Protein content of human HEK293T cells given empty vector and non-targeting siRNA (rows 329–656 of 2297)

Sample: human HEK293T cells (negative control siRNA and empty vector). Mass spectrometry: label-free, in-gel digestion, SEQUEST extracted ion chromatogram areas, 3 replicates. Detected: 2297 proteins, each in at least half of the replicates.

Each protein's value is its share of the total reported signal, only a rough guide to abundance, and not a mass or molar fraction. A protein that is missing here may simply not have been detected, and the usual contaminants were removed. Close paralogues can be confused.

| gene name | description | amount (%) | detected in |
| --- | --- | --- | --- |
| GLOD4 | Glyoxalase domain-containing protein 4 | 0.049 | 3/3 |
| ACTN4 | Alpha-actinin-4 | 0.049 | 3/3 |
| RBM14 | RNA-binding protein 14 | 0.048 | 3/3 |
| MCM4 | DNA replication licensing factor MCM4 | 0.048 | 3/3 |
| TXNDC5 | Thioredoxin domain-containing protein 5 | 0.048 | 3/3 |
| ERP29 | Endoplasmic reticulum resident protein 29 | 0.047 | 3/3 |
| TARDBP | TAR DNA-binding protein 43 | 0.047 | 3/3 |
| MARCKSL1 | MARCKS-related protein | 0.047 | 3/3 |
| EIF3F | Eukaryotic translation initiation factor 3 subunit F | 0.047 | 3/3 |
| PSMC6 | 26S proteasome regulatory subunit 10B | 0.047 | 3/3 |
| LMNB2 | Lamin-B2 | 0.047 | 3/3 |
| YWHAG | 14-3-3 protein gamma | 0.047 | 3/3 |
| GOT1 | Aspartate aminotransferase, cytoplasmic | 0.047 | 3/3 |
| CACYBP | Calcyclin-binding protein | 0.046 | 3/3 |
| RBM39 | RNA-binding protein 39 | 0.046 | 2/3 |
| SRSF7 | Serine/arginine-rich-splicing factor 7 | 0.046 | 3/3 |
| PLS1 | Plastin-1 | 0.046 | 3/3 |
| LMNA | Prelamin-A/C | 0.046 | 3/3 |
| PYCR1 | Pyrroline-5-carboxylate reductase 1, mitochondrial | 0.046 | 3/3 |
| SNRNP200 | U5 small nuclear ribonucleoprotein 200 kDa helicase | 0.046 | 3/3 |
| RPL11 | Large ribosomal subunit protein uL5 | 0.046 | 2/3 |
| RPS20 | Small ribosomal subunit protein uS10 | 0.046 | 3/3 |
| TFRC | Transferrin receptor protein 1 | 0.046 | 3/3 |
| SLC3A2 | 4F2 cell-surface antigen heavy chain | 0.046 | 3/3 |
| VARS1 | Valine--tRNA ligase | 0.046 | 3/3 |
| ETF1 | Eukaryotic peptide chain release factor subunit 1 | 0.046 | 3/3 |
| FDPS | Farnesyl pyrophosphate synthase | 0.045 | 3/3 |
| HN1L | Hematological and neurological-expressed 1-like protein | 0.045 | 3/3 |
| PSMA3 | Proteasome subunit alpha type-3 | 0.045 | 3/3 |
| ATP6V1H | V-type proton ATPase subunit H | 0.045 | 3/3 |
| PSMA6 | Proteasome subunit alpha type-6 | 0.045 | 3/3 |
| RPL27A | 60S ribosomal protein L27a | 0.045 | 3/3 |
| EIF3I | Eukaryotic translation initiation factor 3 subunit I | 0.045 | 3/3 |
| DIS3 | Exosome complex exonuclease RRP44 | 0.045 | 3/3 |
| PYGL | Glycogen phosphorylase, liver form | 0.045 | 3/3 |
| SERBP1 | SERPINE1 mRNA-binding protein 1 | 0.045 | 3/3 |
| CKAP4 | Cytoskeleton-associated protein 4 | 0.045 | 3/3 |
| GCN1 | Stalled ribosome sensor GCN1 | 0.045 | 3/3 |
| SEPTIN2 | Septin-2 | 0.044 | 3/3 |
| IDH1 | Isocitrate dehydrogenase [NADP] cytoplasmic | 0.044 | 3/3 |
| RCN1 | Reticulocalbin-1 | 0.044 | 3/3 |
| IGF2BP3 | Insulin-like growth factor 2 mRNA-binding protein 3 | 0.044 | 3/3 |
| VCL | Vinculin | 0.044 | 3/3 |
| PPP2R1A | Serine/threonine-protein phosphatase 2A 65 kDa regulatory subunit A alpha isoform | 0.044 | 3/3 |
| PDHA1 | Pyruvate dehydrogenase E1 component subunit alpha, somatic form, mitochondrial | 0.044 | 3/3 |
| SLC25A6 | ADP/ATP translocase 3 | 0.044 | 3/3 |
| ACAT2 | Acetyl-CoA acetyltransferase, cytosolic | 0.043 | 3/3 |
| NUDT5 | ADP-sugar pyrophosphatase | 0.043 | 3/3 |
| IQGAP1 | Ras GTPase-activating-like protein IQGAP1 | 0.043 | 3/3 |
| RPS28 | Small ribosomal subunit protein eS28 | 0.043 | 3/3 |
| RPL5 | Large ribosomal subunit protein uL18 | 0.043 | 3/3 |
| PAFAH1B2 | Platelet-activating factor acetylhydrolase IB subunit alpha2 | 0.043 | 2/3 |
| EIF2S1 | Eukaryotic translation initiation factor 2 subunit 1 | 0.043 | 3/3 |
| PDHB | Pyruvate dehydrogenase E1 component subunit beta, mitochondrial | 0.043 | 3/3 |
| CYC1 | Cytochrome c1, heme protein, mitochondrial | 0.043 | 3/3 |
| XPO1 | Exportin-1 | 0.042 | 3/3 |
| HADHA | Trifunctional enzyme subunit alpha, mitochondrial | 0.042 | 3/3 |
| RNH1 | Ribonuclease inhibitor | 0.042 | 3/3 |
| SF3B1 | Splicing factor 3B subunit 1 | 0.042 | 3/3 |
| RAB8A | Ras-related protein Rab-8A | 0.042 | 3/3 |
| RRM1 | Ribonucleoside-diphosphate reductase large subunit | 0.041 | 3/3 |
| PSMD14 | 26S proteasome non-ATPase regulatory subunit 14 | 0.041 | 3/3 |
| NAP1L4 | Nucleosome assembly protein 1-like 4 | 0.041 | 3/3 |
| RPL23 | Large ribosomal subunit protein uL14 | 0.041 | 3/3 |
| ACO2 | Aconitate hydratase, mitochondrial | 0.041 | 3/3 |
| IRS4 | Insulin receptor substrate 4 | 0.041 | 3/3 |
| PSMD3 | 26S proteasome non-ATPase regulatory subunit 3 | 0.041 | 3/3 |
| MCM5 | DNA helicase | 0.041 | 3/3 |
| GSTO1 | Glutathione S-transferase omega-1 | 0.04 | 3/3 |
| PITPNB | Phosphatidylinositol transfer protein beta isoform | 0.04 | 3/3 |
| SSR4 | Translocon-associated protein subunit delta | 0.04 | 3/3 |
| IGF2BP2 | Insulin-like growth factor 2 mRNA-binding protein 2 | 0.04 | 3/3 |
| CAPZA1 | F-actin-capping protein subunit alpha-1 | 0.04 | 3/3 |
| RANBP1 | Ran-specific GTPase-activating protein | 0.04 | 3/3 |
| RAB5C | Ras-related protein Rab-5C | 0.04 | 3/3 |
| SRP68 | Signal recognition particle subunit SRP68 | 0.04 | 3/3 |
| SSBP1 | Single-stranded DNA-binding protein, mitochondrial | 0.04 | 3/3 |
| RPL26 | 60S ribosomal protein L26 | 0.04 | 3/3 |
| HMGB2 | High mobility group protein B2 | 0.04 | 3/3 |
| PPP1CA | Serine/threonine-protein phosphatase PP1-alpha catalytic subunit | 0.039 | 3/3 |
| PIN1 | Peptidyl-prolyl cis-trans isomerase NIMA-interacting 1 | 0.039 | 3/3 |
| RBBP7 | Histone-binding protein RBBP7 | 0.039 | 3/3 |
| EIF3K | Eukaryotic translation initiation factor 3 subunit K | 0.039 | 3/3 |
| RAD23B | UV excision repair protein RAD23 homolog B | 0.039 | 3/3 |
| VAPA | Vesicle-associated membrane protein-associated protein A | 0.039 | 3/3 |
| FARSB | Phenylalanine--tRNA ligase beta subunit | 0.039 | 3/3 |
| ACTN1 | Alpha-actinin-1 | 0.039 | 3/3 |
| CSNK2A1 | Casein kinase II subunit alpha | 0.039 | 3/3 |
| SNRPD2 | Small nuclear ribonucleoprotein Sm D2 | 0.039 | 3/3 |
| ILF3 | Interleukin enhancer-binding factor 3 | 0.039 | 3/3 |
| SNX2 | Sorting nexin-2 | 0.039 | 3/3 |
| FLNB | Filamin-B | 0.039 | 3/3 |
| HNRNPR | Heterogeneous nuclear ribonucleoprotein R | 0.038 | 3/3 |
| PSMC3 | 26S protease regulatory subunit 6A | 0.038 | 3/3 |
| PNP | Purine nucleoside phosphorylase | 0.038 | 3/3 |
| ATP5F1D | ATP synthase F(1) complex subunit delta, mitochondrial | 0.038 | 3/3 |
| PDLIM1 | PDZ and LIM domain protein 1 | 0.038 | 3/3 |
| SEPT11 | Septin 11, isoform CRA_b | 0.038 | 3/3 |
| RPL36 | Large ribosomal subunit protein eL36 | 0.038 | 3/3 |
| SEPT7 | Septin-7 | 0.038 | 3/3 |
| GRSF1 | G-rich sequence factor 1 | 0.038 | 3/3 |
| SF3B2 | Splicing factor 3B subunit 2 | 0.037 | 3/3 |
| LARS1 | Leucine--tRNA ligase, cytoplasmic | 0.037 | 3/3 |
| RAB14 | Ras-related protein Rab-14 | 0.037 | 3/3 |
| RPA3 | Replication protein A 14 kDa subunit | 0.037 | 3/3 |
| SNRPA1 | U2 small nuclear ribonucleoprotein A' | 0.037 | 3/3 |
| COPB1 | Coatomer subunit beta | 0.037 | 3/3 |
| EIF3G | Eukaryotic translation initiation factor 3 subunit G | 0.037 | 3/3 |
| HPRT1 | Hypoxanthine-guanine phosphoribosyltransferase | 0.037 | 3/3 |
| PFAS | Phosphoribosylformylglycinamidine synthase | 0.037 | 3/3 |
| PDCD5 | Programmed cell death protein 5 | 0.037 | 2/3 |
| G3BP1 | Ras GTPase-activating protein-binding protein 1 | 0.036 | 3/3 |
| PSMB6 | Proteasome subunit beta type-6 | 0.036 | 2/3 |
| ATP5F1C | ATP synthase F(1) complex subunit gamma, mitochondrial | 0.036 | 3/3 |
| CDKN2A | Cyclin-dependent kinase inhibitor 2A | 0.036 | 3/3 |
| FEN1 | Flap endonuclease 1 | 0.036 | 3/3 |
| AIFM1 | Apoptosis-inducing factor 1, mitochondrial | 0.036 | 3/3 |
| PSMA2 | Proteasome subunit alpha type-2 | 0.036 | 3/3 |
| ALDH9A1 | 4-trimethylaminobutyraldehyde dehydrogenase | 0.036 | 3/3 |
| PRMT5 | Protein arginine N-methyltransferase 5 | 0.036 | 3/3 |
| TNPO1 | Transportin-1 | 0.036 | 3/3 |
| PSMD1 | 26S proteasome non-ATPase regulatory subunit 1 | 0.036 | 3/3 |
| PDIA4 | Protein disulfide-isomerase A4 | 0.036 | 3/3 |
| CDC37 | Hsp90 co-chaperone Cdc37 | 0.036 | 3/3 |
| TPR | Nucleoprotein TPR | 0.035 | 3/3 |
| CDK1 | Cyclin-dependent kinase 1 | 0.035 | 3/3 |
| RPL3 | Large ribosomal subunit protein uL3 | 0.035 | 3/3 |
| PSMB1 | Proteasome subunit beta type-1 | 0.035 | 3/3 |
| CPNE3 | Copine-3 | 0.035 | 3/3 |
| RPS24 | 40S ribosomal protein S24 | 0.035 | 3/3 |
| DDX1 | ATP-dependent RNA helicase DDX1 | 0.035 | 3/3 |
| DUT | Deoxyuridine 5'-triphosphate nucleotidohydrolase, mitochondrial | 0.035 | 3/3 |
| EIF4B | Eukaryotic translation initiation factor 4B | 0.035 | 3/3 |
| BUB3 | Mitotic checkpoint protein BUB3 | 0.034 | 3/3 |
| GNAS | Guanine nucleotide-binding protein G(s) subunit alpha isoforms short | 0.034 | 3/3 |
| EMD | Emerin | 0.034 | 3/3 |
| WARS1 | Tryptophan--tRNA ligase, cytoplasmic | 0.034 | 3/3 |
| QARS1 | Glutamine--tRNA ligase | 0.034 | 3/3 |
| GDI1 | Rab GDP dissociation inhibitor alpha | 0.034 | 2/3 |
| NUMA1 | Nuclear mitotic apparatus protein 1 | 0.034 | 3/3 |
| RPS12 | Small ribosomal subunit protein eS12 | 0.034 | 3/3 |
| HDLBP | High density lipoprotein binding protein (Vigilin), isoform CRA_a | 0.034 | 3/3 |
| EIF5 | Eukaryotic translation initiation factor 5 | 0.034 | 3/3 |
| PGLS | 6-phosphogluconolactonase | 0.034 | 3/3 |
| DDX6 | Probable ATP-dependent RNA helicase DDX6 | 0.034 | 3/3 |
| CCDC124 | Coiled-coil domain-containing protein 124 | 0.034 | 3/3 |
| CBSL | Cystathionine beta-synthase-like protein | 0.034 | 3/3 |
| CPNE1 | Copine-1 | 0.034 | 3/3 |
| EIF3D | Eukaryotic translation initiation factor 3 subunit D | 0.033 | 3/3 |
| RANGAP1 | Ran GTPase-activating protein 1 | 0.033 | 3/3 |
| UBA2 | SUMO-activating enzyme subunit 2 | 0.033 | 3/3 |
| PPP1CB | Serine/threonine-protein phosphatase PP1-beta catalytic subunit | 0.033 | 3/3 |
| LTA4H | Leukotriene A-4 hydrolase | 0.033 | 3/3 |
| RTCB | RNA-splicing ligase RtcB homolog | 0.033 | 3/3 |
| AMOT | Angiomotin | 0.033 | 3/3 |
| ECH1 | Delta(3,5)-Delta(2,4)-dienoyl-CoA isomerase, mitochondrial | 0.033 | 3/3 |
| CAP1 | Adenylyl cyclase-associated protein 1 | 0.033 | 3/3 |
| PSPC1 | Paraspeckle component 1 | 0.033 | 3/3 |
| MYL6 | Myosin light polypeptide 6 | 0.033 | 3/3 |
| GNAI3 | Guanine nucleotide-binding protein G(i) subunit alpha-3 | 0.033 | 3/3 |
| HSD17B4 | Peroxisomal multifunctional enzyme type 2 | 0.032 | 3/3 |
| PYGB | Glycogen phosphorylase, brain form | 0.032 | 3/3 |
| GARS1 | Glycine--tRNA ligase | 0.032 | 3/3 |
| COPS8 | COP9 signalosome complex subunit 8 | 0.032 | 3/3 |
| ATP5PD | ATP synthase peripheral stalk subunit d, mitochondrial | 0.032 | 3/3 |
| NDUFS3 | NADH dehydrogenase [ubiquinone] iron-sulfur protein 3, mitochondrial | 0.032 | 3/3 |
| GNA13 | Guanine nucleotide-binding protein subunit alpha-13 | 0.032 | 3/3 |
| EIF3L | Eukaryotic translation initiation factor 3 subunit L | 0.032 | 3/3 |
| RPA1 | Replication protein A 70 kDa DNA-binding subunit | 0.032 | 3/3 |
| SF3A1 | Splicing factor 3A subunit 1 | 0.032 | 3/3 |
| RAB8B | Ras-related protein Rab-8B | 0.032 | 2/3 |
| SPTAN1 | Spectrin alpha chain, non-erythrocytic 1 | 0.032 | 3/3 |
| XRN2 | 5'-3' exoribonuclease 2 | 0.032 | 3/3 |
| API5 | Apoptosis inhibitor 5 | 0.032 | 3/3 |
| SLC25A13 | Electrogenic aspartate/glutamate antiporter SLC25A13, mitochondrial | 0.031 | 3/3 |
| SNRPD1 | Small nuclear ribonucleoprotein Sm D1 | 0.031 | 3/3 |
| PSMC2 | 26S proteasome regulatory subunit 7 | 0.031 | 3/3 |
| IPO7 | Importin-7 | 0.031 | 3/3 |
| SRM | Spermidine synthase | 0.031 | 3/3 |
| ATP5PB | ATP synthase peripheral stalk subunit b, mitochondrial | 0.031 | 3/3 |
| MYL12A | Myosin regulatory light chain 12A | 0.031 | 3/3 |
| PRPSAP2 | Phosphoribosyl pyrophosphate synthase-associated protein 2 | 0.031 | 3/3 |
| NUP93 | Nuclear pore complex protein Nup93 | 0.031 | 3/3 |
| MARCKS | Myristoylated alanine-rich C-kinase substrate | 0.031 | 3/3 |
| ARCN1 | Coatomer subunit delta | 0.031 | 3/3 |
| PGAM5 | Serine/threonine-protein phosphatase PGAM5, mitochondrial | 0.031 | 3/3 |
| PRPF19 | Pre-mRNA-processing factor 19 | 0.031 | 3/3 |
| CSDE1 | Cold shock domain-containing protein E1 | 0.031 | 3/3 |
| PRPF8 | Pre-mRNA-processing-splicing factor 8 | 0.03 | 3/3 |
| RPL13A | 60S ribosomal protein L13a | 0.03 | 3/3 |
| CYCS | Cytochrome c | 0.03 | 2/3 |
| CAPNS1 | Calpain small subunit 1 | 0.03 | 3/3 |
| ACTR1A | Alpha-centractin | 0.03 | 3/3 |
| SF3B3 | Splicing factor 3B subunit 3 | 0.03 | 3/3 |
| CTPS1 | CTP synthase 1 | 0.03 | 3/3 |
| COPA | Coatomer subunit alpha | 0.03 | 3/3 |
| DCTPP1 | dCTP pyrophosphatase 1 | 0.03 | 3/3 |
| SARS1 | Serine--tRNA ligase, cytoplasmic | 0.03 | 3/3 |
| DNAJC7 | DnaJ homolog subfamily C member 7 | 0.03 | 3/3 |
| SDHA | Succinate dehydrogenase [ubiquinone] flavoprotein subunit, mitochondrial | 0.03 | 3/3 |
| SF1 | Splicing factor 1 | 0.03 | 3/3 |
| MYBBP1A | Myb-binding protein 1A | 0.03 | 3/3 |
| RPS11 | Small ribosomal subunit protein uS17 | 0.03 | 3/3 |
| SPTBN1 | Spectrin beta chain, non-erythrocytic 1 | 0.029 | 3/3 |
| KHDRBS1 | KH domain-containing, RNA-binding, signal transduction-associated protein 1 | 0.029 | 2/3 |
| ESYT1 | Extended synaptotagmin-1 | 0.029 | 3/3 |
| HMGB3 | High mobility group protein B3 | 0.029 | 3/3 |
| KARS1 | Lysine--tRNA ligase | 0.029 | 3/3 |
| NSUN2 | RNA cytosine C(5)-methyltransferase NSUN2 | 0.029 | 3/3 |
| STRAP | Serine-threonine kinase receptor-associated protein | 0.029 | 3/3 |
| PDAP1 | 28 kDa heat- and acid-stable phosphoprotein | 0.029 | 3/3 |
| PSMA4 | Proteasome subunit alpha type | 0.029 | 3/3 |
| GLA | Alpha-galactosidase A | 0.029 | 3/3 |
| WDR77 | Methylosome protein WDR77 | 0.029 | 3/3 |
| SRSF11 | Serine/arginine-rich-splicing factor 11 | 0.029 | 3/3 |
| LBR | Delta(14)-sterol reductase LBR | 0.029 | 3/3 |
| RPS21 | 40S ribosomal protein S21 | 0.029 | 3/3 |
| CAPRIN1 | Caprin-1 | 0.029 | 3/3 |
| RPL18 | 60S ribosomal protein L18 | 0.029 | 3/3 |
| NUP43 | Nucleoporin Nup43 | 0.029 | 3/3 |
| ALDH7A1 | Alpha-aminoadipic semialdehyde dehydrogenase | 0.028 | 3/3 |
| TFAM | Transcription factor A, mitochondrial | 0.028 | 3/3 |
| NUDC | Nuclear migration protein nudC | 0.028 | 2/3 |
| NUDT21 | Cleavage and polyadenylation specificity factor subunit 5 | 0.028 | 3/3 |
| PDCD6IP | Programmed cell death 6-interacting protein | 0.028 | 3/3 |
| DDT | D-dopachrome decarboxylase | 0.028 | 3/3 |
| VAT1 | Synaptic vesicle membrane protein VAT-1 homolog | 0.028 | 3/3 |
| RBM4 | RNA-binding protein 4 | 0.028 | 3/3 |
| THRAP3 | Thyroid hormone receptor-associated protein 3 | 0.028 | 3/3 |
| PSMD4 | 26S proteasome non-ATPase regulatory subunit 4 | 0.028 | 3/3 |
| CKAP5 | Cytoskeleton-associated protein 5 | 0.028 | 3/3 |
| FARSA | Phenylalanine--tRNA ligase alpha subunit | 0.028 | 3/3 |
| ESD | S-formylglutathione hydrolase | 0.027 | 3/3 |
| TTLL12 | Tubulin--tyrosine ligase-like protein 12 | 0.027 | 3/3 |
| U2AF2 | Splicing factor U2AF 65 kDa subunit | 0.027 | 3/3 |
| CLTA | Clathrin light chain A | 0.027 | 2/3 |
| NEFM | Neurofilament medium polypeptide | 0.027 | 3/3 |
| SMC2 | Structural maintenance of chromosomes protein 2 | 0.027 | 3/3 |
| SLC25A11 | Mitochondrial 2-oxoglutarate/malate carrier protein | 0.027 | 3/3 |
| WDR44 | WD repeat-containing protein 44 | 0.027 | 3/3 |
| FSCN1 | Fascin | 0.027 | 3/3 |
| ATP5L | ATP synthase subunit g, mitochondrial | 0.027 | 3/3 |
| RPN2 | Dolichyl-diphosphooligosaccharide--protein glycosyltransferase subunit 2 | 0.027 | 3/3 |
| PRDX5 | Peroxiredoxin-5, mitochondrial | 0.027 | 3/3 |
| NAA15 | N-alpha-acetyltransferase 15, NatA auxiliary subunit | 0.027 | 3/3 |
| MAT2B | Methionine adenosyltransferase 2 subunit beta | 0.027 | 3/3 |
| RPL9 | Large ribosomal subunit protein uL6 | 0.027 | 3/3 |
| ACP1 | Low molecular weight phosphotyrosine protein phosphatase | 0.027 | 3/3 |
| SRSF6 | Serine/arginine-rich splicing factor 6 | 0.027 | 2/3 |
| RPS23 | Small ribosomal subunit protein uS12 | 0.027 | 2/3 |
| HDGF | Hepatoma-derived growth factor | 0.027 | 3/3 |
| APEX1 | DNA repair nuclease/redox regulator APEX1 | 0.027 | 3/3 |
| COX5B | Cytochrome c oxidase subunit 5B, mitochondrial | 0.026 | 3/3 |
| COPG1 | Coatomer subunit gamma-1 | 0.026 | 3/3 |
| IPO4 | Importin-4 | 0.026 | 3/3 |
| SMC1A | Structural maintenance of chromosomes protein 1A | 0.026 | 3/3 |
| CUL4B | Cullin 4B, isoform CRA_e | 0.026 | 3/3 |
| EIF3E | Eukaryotic translation initiation factor 3 subunit E | 0.026 | 3/3 |
| MYG1 | MYG1 exonuclease | 0.026 | 3/3 |
| LETM1 | Mitochondrial proton/calcium exchanger protein | 0.026 | 3/3 |
| BCLAF1 | Bcl-2-associated transcription factor 1 | 0.026 | 3/3 |
| GSTM3 | Glutathione S-transferase Mu 3 | 0.026 | 3/3 |
| TIMM44 | Mitochondrial import inner membrane translocase subunit TIM44 | 0.026 | 3/3 |
| PPIL1 | Peptidyl-prolyl cis-trans isomerase-like 1 | 0.026 | 2/3 |
| NOP2 | 28S rRNA (cytosine(4447)-C(5))-methyltransferase | 0.026 | 3/3 |
| HNRNPDL | Heterogeneous nuclear ribonucleoprotein D-like | 0.026 | 3/3 |
| HK1 | Hexokinase-1 | 0.026 | 3/3 |
| UPF1 | Regulator of nonsense transcripts 1 | 0.026 | 3/3 |
| SEC22B | Vesicle-trafficking protein SEC22b | 0.025 | 3/3 |
| ATP6V1A | V-type proton ATPase catalytic subunit A | 0.025 | 3/3 |
| TOMM40 | Mitochondrial import receptor subunit TOM40 homolog | 0.025 | 3/3 |
| HUWE1 | E3 ubiquitin-protein ligase HUWE1 | 0.025 | 3/3 |
| DRG1 | Developmentally-regulated GTP-binding protein 1 | 0.025 | 3/3 |
| EPB41L2 | Band 4.1-like protein 2 | 0.025 | 3/3 |
| MYH14 | Myosin-14 | 0.025 | 3/3 |
| KTN1 | Kinectin | 0.025 | 3/3 |
| PRPSAP1 | Phosphoribosyl pyrophosphate synthase-associated protein 1 | 0.025 | 3/3 |
| EDC4 | Enhancer of mRNA-decapping protein 4 | 0.025 | 3/3 |
| TIMM13 | Mitochondrial import inner membrane translocase subunit Tim13 | 0.025 | 3/3 |
| CCAR2 | Cell cycle and apoptosis regulator protein 2 | 0.025 | 3/3 |
| YBX3 | Y-box-binding protein 3 | 0.025 | 3/3 |
| CNPY2 | Protein canopy homolog 2 | 0.025 | 3/3 |
| TPT1 | Translationally-controlled tumor protein | 0.025 | 3/3 |
| TOMM34 | Mitochondrial import receptor subunit TOM34 | 0.025 | 3/3 |
| CDC5L | Cell division cycle 5-like protein | 0.025 | 3/3 |
| SNRPA | U1 small nuclear ribonucleoprotein A | 0.025 | 3/3 |
| PRRC2A | Protein PRRC2A | 0.025 | 3/3 |
| G3BP2 | Ras GTPase-activating protein-binding protein 2 | 0.025 | 3/3 |
| RPL31 | 60S ribosomal protein L31 | 0.025 | 3/3 |
| PPP2R1B | Serine/threonine-protein phosphatase 2A 65 kDa regulatory subunit A beta isoform | 0.025 | 2/3 |
| HADH | Hydroxyacyl-coenzyme A dehydrogenase, mitochondrial | 0.025 | 3/3 |
| LRRC40 | Leucine-rich repeat-containing protein 40 | 0.025 | 3/3 |
| RAB2A | Ras-related protein Rab-2A | 0.025 | 3/3 |
| SLC25A12 | Electrogenic aspartate/glutamate antiporter SLC25A12, mitochondrial | 0.025 | 3/3 |
| CHORDC1 | Cysteine and histidine-rich domain-containing protein 1 | 0.024 | 3/3 |
| SAE1 | SUMO-activating enzyme subunit 1 | 0.024 | 3/3 |
| ATXN2L | Ataxin-2-like protein | 0.024 | 3/3 |
| AP1B1 | AP-1 complex subunit beta-1 | 0.024 | 3/3 |
| RTRAF | RNA transcription, translation and transport factor protein | 0.024 | 3/3 |
| RRM2 | Ribonucleoside-diphosphate reductase subunit M2 | 0.024 | 3/3 |
| NARS1 | Asparagine--tRNA ligase, cytoplasmic | 0.024 | 3/3 |
| RANBP3 | Ran-binding protein 3 | 0.024 | 3/3 |
| GSTM2 | Glutathione S-transferase | 0.024 | 3/3 |
| BZW2 | Basic leucine zipper and W2 domain-containing protein 2 | 0.024 | 3/3 |
| DDB1 | DNA damage-binding protein 1 | 0.024 | 3/3 |
| LUC7L2 | Putative RNA-binding protein Luc7-like 2 | 0.024 | 3/3 |
| COX5A | Cytochrome c oxidase subunit 5A, mitochondrial | 0.024 | 3/3 |
| RPS27 | Small ribosomal subunit protein eS27 | 0.023 | 3/3 |
| ADAR | Double-stranded RNA-specific adenosine deaminase | 0.023 | 3/3 |
| RO60 | RNA-binding protein RO60 | 0.023 | 3/3 |
| AKR1B1 | Aldo-keto reductase family 1 member B1 | 0.023 | 3/3 |
| ASNS | Asparagine synthetase [glutamine-hydrolyzing] | 0.023 | 3/3 |
| CKMT1A | Creatine kinase U-type, mitochondrial | 0.023 | 3/3 |
| CLNS1A | Methylosome subunit pICln | 0.023 | 3/3 |
| RBM12 | RNA-binding protein 12 | 0.023 | 3/3 |
| RPS9 | Small ribosomal subunit protein uS4 | 0.023 | 3/3 |
| USP5 | Ubiquitin carboxyl-terminal hydrolase 5 | 0.023 | 3/3 |
| UBE2M | NEDD8-conjugating enzyme Ubc12 | 0.023 | 3/3 |
| PGD | 6-phosphogluconate dehydrogenase, decarboxylating | 0.023 | 3/3 |
| PSMD7 | 26S proteasome non-ATPase regulatory subunit 7 | 0.023 | 3/3 |
| OTUB1 | Ubiquitin thioesterase OTUB1 | 0.023 | 3/3 |
| PGM1 | Phosphoglucomutase-1 | 0.023 | 3/3 |
| HTATSF1 | 17S U2 SnRNP complex component HTATSF1 | 0.023 | 3/3 |
| SARNP | SAP domain-containing ribonucleoprotein | 0.023 | 3/3 |
| GRPEL1 | GrpE protein homolog 1, mitochondrial | 0.023 | 2/3 |
| TSR1 | Pre-rRNA-processing protein TSR1 homolog | 0.023 | 3/3 |
| PCNP | PEST proteolytic signal-containing nuclear protein | 0.023 | 3/3 |
| RANBP2 | E3 SUMO-protein ligase RanBP2 | 0.023 | 3/3 |